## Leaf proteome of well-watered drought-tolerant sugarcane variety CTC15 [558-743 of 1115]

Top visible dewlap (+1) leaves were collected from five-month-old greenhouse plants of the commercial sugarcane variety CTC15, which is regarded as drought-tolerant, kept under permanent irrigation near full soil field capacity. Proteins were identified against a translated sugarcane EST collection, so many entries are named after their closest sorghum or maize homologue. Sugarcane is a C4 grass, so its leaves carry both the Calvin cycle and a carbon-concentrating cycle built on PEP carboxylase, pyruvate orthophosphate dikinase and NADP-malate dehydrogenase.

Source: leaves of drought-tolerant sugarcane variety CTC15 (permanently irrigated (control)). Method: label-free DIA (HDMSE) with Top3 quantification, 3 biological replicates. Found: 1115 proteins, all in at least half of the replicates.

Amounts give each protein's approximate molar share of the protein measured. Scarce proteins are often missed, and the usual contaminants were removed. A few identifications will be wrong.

id,protein name,organism,amount (%),detected in
SCCCRT1001D02,pathogenesis-related protein 1,,0.043,2/3
SCEQRT1029C02,atp synthase subunit mitochondrial-like isoform 1,,0.043,2/3
SCQGLB1039E12,hypothetical protein SORBIDRAFT_03g032710,Sorghum bicolor,0.042,3/3
SCMCST1051F08,protein tyrosine expressed,,0.042,3/3
SCCCLR1048A09,60s ribosomal protein l5-1,,0.042,3/3
SCSGAM1095C10,,,0.042,3/3
SCQGRZ3012G04,kinesin like protein,,0.042,3/3
SCCCLB1004D05,nadh-cytochrome b5 reductase-like protein,,0.042,3/3
SCCCLR1072G05,adp-glucose pyrophosphorylase small subunit,,0.042,2/3
SCCCLR1024F01,,,0.042,3/3
SCRLLR1016C10,unknown,Zea mays,0.042,3/3
SCRLAD1138C10,peroxidase 54 precursor,,0.042,2/3
SCEZRZ1012A01,hypothetical protein SORBIDRAFT_06g013940,Sorghum bicolor,0.042,3/3
SCVPCL6042C08,1-deoxy-d-xylulose 5-phosphate reductoisomerase,,0.042,3/3
SCSGLR1045F04,3-isopropylmalate dehydrogenase 2,,0.042,3/3
SCCCLR1C05G05,60s ribosomal protein l10a-1,,0.042,3/3
SCEPCL6020A07,gtp-binding protein ptd004,,0.042,3/3
SCCCLR1077D09,26s protease regulatory subunit 6b,,0.042,3/3
SCMCRT2105E06,glycine-rich rna binding protein,,0.042,2/3
SCVPLR2019H10,proteasome subunit alpha type 3,,0.042,2/3
SCAGLR2033A03,suppressor of g2 allele of skp1,,0.042,3/3
SCRFLR1034H12,50s ribosomal protein l6,,0.042,3/3
SCJFRZ2015B10,hypothetical protein SORBIDRAFT_02g043220,Sorghum bicolor,0.042,2/3
SCVPLR1028D03,rna binding protein rp120,,0.042,3/3
SCJFRZ2031H09,membrane steroid-binding protein 1,,0.041,3/3
SCCCRZ1001G03,glycine-rich rna-binding protein 2,,0.041,3/3
SCCCLR1C05E12,60s ribosomal protein l32,,0.041,3/3
SCCCRZ1002F04,hypersensitive-induced response protein,,0.041,2/3
SCUTSD1028A10,3-beta hydroxysteroid dehydrogenase isomerase family protein,,0.041,3/3
SCCCCL4004G06,phosphoenolpyruvate expressed,,0.041,3/3
SCEQLR1007G11,ran gtpase activating protein,,0.041,3/3
SCVPHR1095C07,violaxanthin de-epoxidase,,0.041,3/3
SCCCLR2001A12,minor allergen alt a 7,,0.041,3/3
SCEQRT1031D02,14-3-3-like protein,,0.041,2/3
SCEPLB1043E09,rab gdp dissociation inhibitor alpha,,0.041,3/3
SCQGSB1082C10,wound stress protein precursor,,0.041,2/3
SCCCCL4006H08,alcohol dehydrogenase 2,,0.041,3/3
SCCCLR2C03F01,phospholipid transfer protein 1,,0.041,3/3
SCCCSD1095A07,30s ribosomal protein s9,,0.041,3/3
SCSBHR1050F12,hypothetical protein SORBIDRAFT_06g029020,Sorghum bicolor,0.04,3/3
SCUTST3087G12,cytochrome b5,,0.04,3/3
SCCCLR1024H09,enoyl-acp reductase,,0.04,3/3
SCQGLR2025H03,geranylgeranyl reductase,,0.04,3/3
SCCCLR1C07F01,act domain containing protein,,0.04,3/3
SCCCCL3120A08.b,nadp-dependent d-sorbitol-6-phosphate dehydrogenase,,0.04,3/3
SCCCRT1004F06,aminotransferase y4ub,,0.04,3/3
SCMCCL6051E03,lysosomal alpha-mannosidase-like,,0.04,3/3
SCJFLR1074H03,low molecular weight protein-tyrosine-phosphatase slr0328,,0.04,3/3
SCBGLR1002D06,ubiquitin conjugating enzyme,,0.039,2/3
SCJFLR1013C03,atp synthase gamma chain,,0.039,3/3
SCCCST1002H09,pi starvation-induced protein,,0.039,3/3
SCCCRZ2C04B02,proteasome subunit beta type 6 precursor,,0.039,3/3
SCSGAM1096F07,,,0.039,3/3
SCEZLR1052F04,mitochondrial atp synthase precursor,,0.039,2/3
SCBGLR1117A05,ran-binding protein 1,,0.039,3/3
SCCCCL3004C10.b,transaminase transferring nitrogenous groups,,0.038,3/3
SCUTST3131G03,lipid transfer protein,,0.038,3/3
SCCCLR1065E09,3-dehydroquinate synthase,,0.038,3/3
SCCCCL3002B04.b,protein phosphatase 2c isoform epsilon,,0.038,2/3
SCRFLR1012D08,aldehyde dimeric nadp-preferring,,0.038,3/3
SCCCLR1079G07,60s ribosomal protein l37a,,0.038,2/3
SCCCLR2001F09,40s ribosomal protein s3a,,0.038,2/3
SCCCCL3003G05.b,60s ribosomal protein l13-2,,0.038,3/3
SCUTLR1037D04,methyl binding domain106,,0.038,3/3
SCJFRT1060F07.b,uncharacterized protein LOC100276755,Zea mays,0.038,2/3
SCEPSD2006F07,acyl- -binding protein,,0.038,2/3
SCEQRT2025G02,grx_s12 - glutaredoxin subgroup i,,0.038,2/3
SCUTLR1037C06,atp binding protein,,0.038,3/3
SCEPRZ1010E07,i chain localization of the large subunit ribosomal proteins into a a cryo-em map of triticum aestivum translating 80s ribosome,,0.037,2/3
SCJFRZ2005C12,protein z,,0.037,3/3
SCRLSD1009H10,hypothetical protein SORBIDRAFT_04g001270,Sorghum bicolor,0.037,3/3
SCCCCL3005C01.b,40s ribosomal protein s3a,,0.037,3/3
SCBGFL4056D06,hect domain and rcc1-like domain-containing protein 2,,0.037,2/3
SCQGLR1019A10,gtp-binding nuclear protein ran-a1,,0.037,2/3
SCCCCL3005E06.b,fructose-bisphosphate aldolase,,0.037,3/3
SCACLR1128A01,gtp-binding protein,,0.037,3/3
SCJFRT1060F07,uncharacterized protein LOC100276755,Zea mays,0.037,2/3
SCSBAD1052A06,fk506 binding protein,,0.037,3/3
SCACLR2029B10,,,0.037,3/3
SCEZRZ1012D01,,,0.037,3/3
SCCCCL3001C03,citrate synthase mitochondrial expressed,,0.036,3/3
SCEPRZ1010G06,unknown,Zea mays,0.036,3/3
SCJFRZ2005F03,disease resistance response protein 206,,0.036,2/3
SCVPHR1095C06,cell death associated protein,,0.036,3/3
SCCCCL3080E05,40s ribosomal protein s4,,0.036,2/3
SCAGLR2018F12,peptide methionine sulfoxide reductase,,0.036,3/3
SCJLRT1021D04,disease resistance response protein 206-like,,0.036,2/3
SCVPLR1028G12,pdi-like protein,,0.036,3/3
SCEQLB1063H05,hypothetical protein SORBIDRAFT_03g044730,Sorghum bicolor,0.036,3/3
SCEPRZ1009H12,thioredoxin peroxidase,,0.036,3/3
SCBFRZ2046G04,fructose-6-phosphate 2-kinase fructose- -bisphosphatase,,0.035,3/3
SCCCLR2004E06,60s ribosomal protein l2,,0.035,2/3
SCRLLR1038D01,uracil phosphoribosyltransferase,,0.035,3/3
SCEQLR1029D06,nadp-dependent oxidoreductase p1,,0.035,3/3
SCBGLR1047D05,nascent polypeptide-associated complex alpha subunit-like protein,,0.035,2/3
SCVPRZ2042B04,protease candidate1,,0.035,3/3
SCRUFL1114B10.b,nadph-dependent reductase,,0.035,3/3
SCSBAD1054E09,peptidyl-prolyl cis-trans isomerase-like protein,,0.034,3/3
SCCCCL4002E08,adenine phosphoribosyltransferase 1,,0.034,3/3
SCJLLR1033A07,hydroxyacylglutathione hydrolase,,0.034,3/3
SCCCLR1066C11,ubiquitin-like protein smt3,,0.034,3/3
SCACSB1121B10,af244692_1 glutathione s-transferase gst 27,,0.034,3/3
SCCCLR1C02B02,aconitate cytoplasmic,,0.034,3/3
SCEQLR1093B12,transposon protein,,0.034,3/3
SCCCLR1024F02,dna repair protein rad23,,0.034,2/3
SCJFRT1008E10,af486280_1 cytosolic 6-phosphogluconate dehydrogenase,,0.034,2/3
SCCCCL2001B02.b,glyceraldehyde-3-phosphate cytosolic,,0.034,3/3
SCVPLB1016F07,polyphenol oxidase,,0.034,3/3
SCAGLR2011G10,ob-fold nucleic acid binding domain containing protein,,0.034,3/3
SCCCRZ2001A01,chaperonin,,0.034,3/3
SCCCLR2002C09,60s ribosomal protein l28,,0.034,2/3
SCEPRZ1010A03,protein phosphatase 2a structural subunit,,0.034,3/3
SCVPLR1028E03,pci domain containing protein,,0.034,2/3
SCQSHR1023H01,senescence-associated protein din1,,0.033,3/3
SCCCLR1066B02,40s ribosomal protein s6,,0.033,2/3
SCRFLR1012E03,isopentenyl pyrophosphate:dimethyllallyl pyrophosphate isomerase,,0.033,3/3
SCRFLR2021B05,regulator of ribonuclease activity a,,0.033,3/3
SCJFRZ1007B07,methyl-binding domain protein mbd115,,0.033,3/3
SCCCLR2001H05,alcohol dehydrogenase 1,,0.033,2/3
SCEQRT1029D09,glucose-6-phosphate isomerase,,0.033,2/3
SCQSST1036F10,thiamine thiazole synthase chloroplastic precursor,,0.033,3/3
SCQGLR2032D01,aminoacylase-1 precursor,,0.033,3/3
SCJFRZ2028D05,esterase d,,0.033,3/3
SCBFLR1005E05,uncharacterized protein LOC100275005,Zea mays,0.033,3/3
SCEPRT2048D07,nad h-dependent oxidoreductase,,0.033,3/3
SCBFLR1046F11,60s ribosomal protein l18,,0.033,3/3
SCRFSB1021A11,mrna binding protein precursor,,0.033,3/3
SCEZLB1009E05,proteasome alpha subunit,,0.032,2/3
SCJFRZ3C01H09,polygalacturonase precursor,,0.032,3/3
SCCCLR1C01G05,heterogeneous nuclear ribonucleoprotein a3,,0.032,3/3
SCCCRT2001D07,serine mitochondrial expressed,,0.032,2/3
SCEZLR1052F07,protein phosphatase 2a structural subunit,,0.032,3/3
SCEPCL6019E04,nadp-dependent malic enzyme,,0.032,3/3
SCACLR1130B08,40s ribosomal protein s25-1,,0.032,2/3
SCJLLR2020E06,fructose- - cytosolic,,0.032,2/3
SCJFRZ2015C05,annexin d4-like,,0.032,3/3
SCQGLR1086H03,hsp20 alpha crystallin family protein,,0.032,3/3
SCVPRZ2039D07,vacuolar atp synthase subunit c,,0.031,3/3
SCUTLR2023H05,r40g2 protein,,0.031,3/3
SCEQRT2025E08,tubulin alpha-2 chain-like,,0.031,3/3
SCCCLR1070B07,kh domain containing protein,,0.031,3/3
SCVPFL3048C02,hypothetical protein SORBIDRAFT_04g028110,Sorghum bicolor,0.031,3/3
SCAGAM2016C01,atp binding protein,,0.031,3/3
SCCCCL3120F02,t-complex protein 1 subunit zeta,,0.031,3/3
SCCCRT2002B03,40s ribosomal protein s14,,0.031,2/3
SCCCLR1C01D02,transcription factor expressed,,0.031,3/3
SCVPRT2083E01,grx_s16 - glutaredoxin subgroup ii,,0.031,3/3
SCRLFL1011G08,40s ribosomal protein s17-4,,0.031,3/3
SCEZRZ1015F05,26s proteasome regulatory subunit s2,,0.031,3/3
SCUTLR2008B03,hypothetical protein SORBIDRAFT_09g026550,Sorghum bicolor,0.031,3/3
SCEPLR1051C09,multidomain cystatin,,0.031,3/3
SCQSRT2031G03,set domain containing expressed,,0.031,3/3
SCJFLR1073B06,thioredoxin h-type,,0.031,3/3
SCCCLR1065G03,26s protease regulatory subunit 7,,0.03,3/3
SCAGAD1074D07,electron carrier electron transporter iron ion binding protein,,0.03,2/3
SCCCFL3002G06,hsp20 alpha crystallin family protein,,0.03,3/3
SCJLLR1054G10,phospholipid hydroperoxide glutathione peroxidase 1,,0.03,3/3
SCEZLR1009C02,actin-depolymerizing factor 6,,0.03,2/3
SCCCCL5001D04,50s ribosomal protein l4,,0.03,2/3
SCCCCL3120E05,beta-expansin 1a precursor,,0.03,2/3
SCEPAM2013E06,hypothetical protein SORBIDRAFT_10g008280,Sorghum bicolor,0.03,3/3
SCACLR1127E10,nadh-ubiquinone oxidoreductase kda subunit,,0.03,3/3
SCCCLR1C07G05,tubulin alpha-1 chain,,0.03,3/3
SCAGLB2046F01,bowman-birk type bran trypsin inhibitor precursor,,0.03,2/3
SCVPLR2012H07,soluble inorganic pyrophosphatase,,0.03,2/3
SCCCRZ1002B05,coatomer subunit delta,,0.03,3/3
SCCCLR1022H03,glycine cleavage system h protein 1,,0.029,3/3
SCCCCL3140D12,glycinebetaine proline transporter,,0.029,2/3
SCCCCL3120G07,heat shock cognate 70 kda protein 4-like isoform 1,,0.029,3/3
SCACST3159E08,ferredoxin--nitrite reductase,,0.029,3/3
SCCCLR1C01A02,protein disulfide isomerase7 precursor,,0.029,3/3
SCCCHR1002F08,prolyl carboxypeptidase like protein precursor,,0.029,3/3
SCCCCL5004D04,cinnamoyl reductase-like 2a,,0.029,3/3
SCCCCL3080B05,26s protease regulatory subunit 6a,,0.029,3/3
SCCCLR1C02B03,beta 5 subunit of 20s proteasome,,0.029,2/3
SCBFRZ2017A10,serine carboxypeptidase-like precursor,,0.029,3/3
SCRLSB1041B09,nadp-dependent oxidoreductase p2,,0.029,3/3
SCAGLR2026H05,proteasome subunit alpha type 5,,0.029,3/3
SCCCLR1C06C11,atp-citrate synthase beta chain protein 1-like,,0.029,3/3
SCBGLR1117C04,aspartyl-trna synthetase,,0.028,3/3
SCJFRZ1005C06,auxin-induced protein pcnt115-like isoform 1,,0.028,3/3
SCCCRZ1001F01,chaperone dna j2,,0.028,2/3
SCBGLR1119D03,protochlorophyllide reductase a,,0.028,2/3
SCCCLR1C03D02,splicing factor u2af 38 kda subunit,,0.028,3/3
SCCCCL1002F12.b,enoyl-acp reductase,,0.028,3/3
SCUTLR1037E10,peptide methionine sulfoxide reductase msrb,,0.028,2/3